Thr-Asp-Lys

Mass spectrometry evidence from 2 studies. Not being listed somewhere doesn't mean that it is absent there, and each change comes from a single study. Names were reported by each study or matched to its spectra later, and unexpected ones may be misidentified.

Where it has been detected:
* cecal contents (Mus musculus) [1 study]
* cecal contents (Mus musculus with Eggerthella lenta) [1 study]
* large intestine contents (Mus musculus) [1 study]
* large intestine contents (Mus musculus with Eggerthella lenta) [1 study]
* small intestine contents (Mus musculus) [1 study]
* small intestine contents (Mus musculus with Eggerthella lenta) [1 study]
* small intestine lumen (microbial community with Homo sapiens) [1 study]
* stool (microbial community with Homo sapiens) [1 study]